## PTPN11 (Tyrosine-protein phosphatase non-receptor type) in Canis lupus [A0A4D6PF96]

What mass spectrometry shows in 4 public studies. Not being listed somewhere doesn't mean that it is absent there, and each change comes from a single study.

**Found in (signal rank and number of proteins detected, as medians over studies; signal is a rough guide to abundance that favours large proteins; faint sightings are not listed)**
mammary tumor [no. 710 of 2000 (1 study)]
endothelial colony-forming cells [no. 2100 of 7200 (1 study)]

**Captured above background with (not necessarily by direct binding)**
OSBP-TurboID vs wild-type cells without TurboID [streptavidin pull-downs from canine MDCK cells stably expressing OSBP-TurboID-HA vs streptavidin pull-downs from wild-type canine MDCK cells without TurboID]: 6.2-fold (n=3)
Pals1-APEX2-EGFP with H2O2 (0 min) vs no-peroxide control [streptavidin pull-downs of APEX2 proximity-labelled proteins from MDCK-II cells]: quantified only in Pals1 0 min (n=3)